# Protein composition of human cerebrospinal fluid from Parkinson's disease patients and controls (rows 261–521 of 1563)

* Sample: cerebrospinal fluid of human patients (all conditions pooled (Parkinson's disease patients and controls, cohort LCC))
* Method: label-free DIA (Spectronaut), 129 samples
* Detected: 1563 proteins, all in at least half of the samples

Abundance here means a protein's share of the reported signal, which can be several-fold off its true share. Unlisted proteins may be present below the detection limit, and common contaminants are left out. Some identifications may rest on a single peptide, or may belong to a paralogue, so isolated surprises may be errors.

| rank | gene name | amount (%) |
| --- | --- | --- |
| 261 | ADAM22 | 0.04 |
| 262 | ICOSLG | 0.04 |
| 263 | IGKJ1 | 0.039 |
| 264 | CYB5R3 | 0.039 |
| 265 | TGFBI | 0.038 |
| 266 | CTSZ | 0.038 |
| 267 | FGFR1 | 0.038 |
| 268 | IL18BP | 0.038 |
| 269 | ACTN4 | 0.038 |
| 270 | CGREF1 | 0.037 |
| 271 | WFIKKN2 | 0.037 |
| 272 | CFI | 0.037 |
| 273 | ALCAM | 0.037 |
| 274 | SPOCK1 | 0.036 |
| 275 | GPR158 | 0.036 |
| 276 | MYOC | 0.035 |
| 277 | IGHV4-30-2 | 0.035 |
| 278 | PTPRG | 0.035 |
| 279 | ALDOA | 0.035 |
| 280 | CADM1 | 0.035 |
| 281 | LGALS1 | 0.035 |
| 282 | LDHB | 0.035 |
| 283 | FAIM2 | 0.035 |
| 284 | IGHV1-69 | 0.034 |
| 285 | CPQ | 0.034 |
| 286 | ADGRB2 | 0.034 |
| 287 | CD99L2 | 0.034 |
| 288 | NXPH4 | 0.034 |
| 289 | FBLN5 | 0.033 |
| 290 | NFASC | 0.033 |
| 291 | NEO1 | 0.033 |
| 292 | MMP2 | 0.033 |
| 293 | RTN4RL2 | 0.033 |
| 294 | GOT1 | 0.033 |
| 295 | ENDOD1 | 0.033 |
| 296 | COL1A1 | 0.032 |
| 297 | VSTM2A | 0.032 |
| 298 | MAN1A1 | 0.032 |
| 299 | DCN | 0.032 |
| 300 | LMAN2 | 0.032 |
| 301 | PTPRZ1 | 0.031 |
| 302 | TIMP2 | 0.031 |
| 303 | C16orf89 | 0.031 |
| 304 | IGHM | 0.031 |
| 305 | C6 | 0.031 |
| 306 | TXN | 0.031 |
| 307 | CALR | 0.031 |
| 308 | TPI1 | 0.03 |
| 309 | EXTL2 | 0.03 |
| 310 | NPPC | 0.03 |
| 311 | PSME1 | 0.03 |
| 312 | PDGFA | 0.03 |
| 313 | MFAP4 | 0.03 |
| 314 | IGKV2-24 | 0.03 |
| 315 | AXL | 0.03 |
| 316 | MEGF8 | 0.03 |
| 317 | TAFA5 | 0.029 |
| 318 | NCAN | 0.029 |
| 319 | ITIH1 | 0.029 |
| 320 | TMSB10 | 0.029 |
| 321 | SERPINA7 | 0.029 |
| 322 | SELENOP | 0.029 |
| 323 | QSOX1 | 0.029 |
| 324 | C8B | 0.029 |
| 325 | NCAM2 | 0.028 |
| 326 | LCAT | 0.028 |
| 327 | ACTB/ACTG1 | 0.028 |
| 328 | TWSG1 | 0.028 |
| 329 | AOAH | 0.028 |
| 330 | PIK3IP1 | 0.028 |
| 331 | CNTFR | 0.028 |
| 332 | PRCP | 0.027 |
| 333 | VASN | 0.027 |
| 334 | DBI | 0.027 |
| 335 | ABCA2 | 0.027 |
| 336 | NUCB1 | 0.027 |
| 337 | EPHA4 | 0.027 |
| 338 | CTBS | 0.027 |
| 339 | TGOLN2 | 0.027 |
| 340 | RGMB | 0.027 |
| 341 | TREM2 | 0.027 |
| 342 | IGKV1-8 | 0.027 |
| 343 | IGSF8 | 0.027 |
| 344 | EPRS1 | 0.027 |
| 345 | FRZB | 0.026 |
| 346 | ADAMTS4 | 0.026 |
| 347 | LTF | 0.026 |
| 348 | ART3 | 0.026 |
| 349 | NECTIN1 | 0.026 |
| 350 | MCAM | 0.026 |
| 351 | DPP7 | 0.025 |
| 352 | SELENBP1 | 0.025 |
| 353 | NICOL1 | 0.025 |
| 354 | OPCML | 0.025 |
| 355 | APOC2 | 0.025 |
| 356 | RGMA | 0.025 |
| 357 | SERPINI1 | 0.025 |
| 358 | PPIB | 0.025 |
| 359 | TCN2 | 0.025 |
| 360 | CNTNAP3 | 0.025 |
| 361 | IDS | 0.024 |
| 362 | PPIC | 0.024 |
| 363 | RAB8B | 0.024 |
| 364 | CCN3 | 0.024 |
| 365 | FCGR2A | 0.024 |
| 366 | CPB2 | 0.024 |
| 367 | GFRA1 | 0.024 |
| 368 | IGKV1-17 | 0.024 |
| 369 | C8A | 0.024 |
| 370 | MDH1 | 0.024 |
| 371 | RNASE1 | 0.024 |
| 372 | JCHAIN | 0.024 |
| 373 | C1QTNF1 | 0.024 |
| 374 | SPOCK2 | 0.024 |
| 375 | PRELP | 0.024 |
| 376 | FCGR3A | 0.024 |
| 377 | SLITRK1 | 0.024 |
| 378 | NRXN1 | 0.023 |
| 379 | RELN | 0.023 |
| 380 | KLKB1 | 0.023 |
| 381 | PMFBP1 | 0.023 |
| 382 | IGHV2-26 | 0.023 |
| 383 | CTSB | 0.023 |
| 384 | ECM2 | 0.023 |
| 385 | CTSH | 0.023 |
| 386 | EFEMP2 | 0.023 |
| 387 | CADM2 | 0.023 |
| 388 | IGHV4-28 | 0.023 |
| 389 | RTN4R | 0.022 |
| 390 | TGFBR2 | 0.022 |
| 391 | CDH18 | 0.022 |
| 392 | C8G | 0.022 |
| 393 | CACNA2D1 | 0.022 |
| 394 | P0DOX3 | 0.022 |
| 395 | IGLC7 | 0.022 |
| 396 | FCGBP | 0.022 |
| 397 | GALNT18 | 0.022 |
| 398 | SEMA4B | 0.022 |
| 399 | UNC5B | 0.022 |
| 400 | IGFALS | 0.022 |
| 401 | CSPG5 | 0.021 |
| 402 | PLD3 | 0.021 |
| 403 | IL6ST | 0.021 |
| 404 | SPOCK3 | 0.021 |
| 405 | EFNA1 | 0.021 |
| 406 | OAF | 0.021 |
| 407 | NPTX2 | 0.021 |
| 408 | AGA | 0.021 |
| 409 | CUTA | 0.021 |
| 410 | SLITRK4 | 0.02 |
| 411 | MT3 | 0.02 |
| 412 | ARMH4 | 0.02 |
| 413 | CALY | 0.02 |
| 414 | CEMIP | 0.02 |
| 415 | PLD4 | 0.02 |
| 416 | BPNT2 | 0.02 |
| 417 | CFHR3 | 0.02 |
| 418 | GGH | 0.02 |
| 419 | NRXN2 | 0.02 |
| 420 | EFCAB14 | 0.02 |
| 421 | HSPG2 | 0.02 |
| 422 | PCSK1 | 0.02 |
| 423 | QDPR | 0.02 |
| 424 | TPP1 | 0.02 |
| 425 | LAMP1 | 0.019 |
| 426 | CXCL12 | 0.019 |
| 427 | MIA | 0.019 |
| 428 | SGCE | 0.019 |
| 429 | GLRX | 0.019 |
| 430 | IGKV6-21 | 0.019 |
| 431 | IGLV3-9 | 0.019 |
| 432 | RCN1 | 0.019 |
| 433 | COL1A2 | 0.019 |
| 434 | IGLV9-49 | 0.019 |
| 435 | FITM1 | 0.019 |
| 436 | C5 | 0.019 |
| 437 | PSMB1 | 0.019 |
| 438 | FSTL1 | 0.019 |
| 439 | HEXA | 0.018 |
| 440 | ALDOC | 0.018 |
| 441 | MMP14 | 0.018 |
| 442 | SDF4 | 0.018 |
| 443 | SELL | 0.018 |
| 444 | LRRC4B | 0.018 |
| 445 | CAMK2A | 0.018 |
| 446 | PRRT3 | 0.018 |
| 447 | ATP6AP2 | 0.018 |
| 448 | NPY | 0.018 |
| 449 | F10 | 0.017 |
| 450 | IGLV5-45 | 0.017 |
| 451 | SERPINA5 | 0.017 |
| 452 | CD248 | 0.017 |
| 453 | EIF3G | 0.017 |
| 454 | KCNE5 | 0.017 |
| 455 | SECTM1 | 0.017 |
| 456 | ESYT1 | 0.017 |
| 457 | CTSF | 0.017 |
| 458 | ADCYAP1 | 0.017 |
| 459 | FSTL4 | 0.017 |
| 460 | CPVL | 0.017 |
| 461 | SLC24A2 | 0.017 |
| 462 | MMRN2 | 0.017 |
| 463 | RUNDC3A | 0.016 |
| 464 | CREG1 | 0.016 |
| 465 | PROC | 0.016 |
| 466 | PTPRN | 0.016 |
| 467 | EFNA5 | 0.016 |
| 468 | COCH | 0.016 |
| 469 | TMEM132A | 0.016 |
| 470 | PARK7 | 0.016 |
| 471 | PVALB | 0.016 |
| 472 | ESD | 0.016 |
| 473 | FUCA2 | 0.016 |
| 474 | SOD2 | 0.016 |
| 475 | SIGLEC5/SIGLEC14 | 0.016 |
| 476 | ITIH5 | 0.016 |
| 477 | CBLN2 | 0.016 |
| 478 | CELSR2 | 0.016 |
| 479 | SUSD5 | 0.016 |
| 480 | PI16 | 0.016 |
| 481 | PTPRN2 | 0.016 |
| 482 | NRN1 | 0.016 |
| 483 | SIAE | 0.016 |
| 484 | CNTNAP4 | 0.016 |
| 485 | IGHV4-4 | 0.015 |
| 486 | CTSL | 0.015 |
| 487 | FBLN7 | 0.015 |
| 488 | ZC4H2 | 0.015 |
| 489 | ASAH1 | 0.015 |
| 490 | OLFML3 | 0.015 |
| 491 | GPC1 | 0.015 |
| 492 | MAN2A2 | 0.015 |
| 493 | RDX | 0.015 |
| 494 | CD55 | 0.015 |
| 495 | POMGNT1 | 0.015 |
| 496 | MIF | 0.015 |
| 497 | RNASE2 | 0.015 |
| 498 | MARCKSL1 | 0.015 |
| 499 | ATRN | 0.015 |
| 500 | PCMT1 | 0.015 |
| 501 | LTBP4 | 0.015 |
| 502 | APCS | 0.015 |
| 503 | PROCR | 0.015 |
| 504 | PRDX2 | 0.015 |
| 505 | VCAN | 0.015 |
| 506 | ADGRL1 | 0.014 |
| 507 | B4GALT1 | 0.014 |
| 508 | FGFR3 | 0.014 |
| 509 | RNASE4 | 0.014 |
| 510 | C3AR1 | 0.014 |
| 511 | LDHA | 0.014 |
| 512 | NLGN1 | 0.014 |
| 513 | CCL14 | 0.014 |
| 514 | GOLM1 | 0.014 |
| 515 | PPIA | 0.014 |
| 516 | RNASET2 | 0.014 |
| 517 | DDR1 | 0.014 |
| 518 | IGSF21 | 0.014 |
| 519 | F5 | 0.014 |
| 520 | NAV1 | 0.014 |
| 521 | AGRN | 0.014 |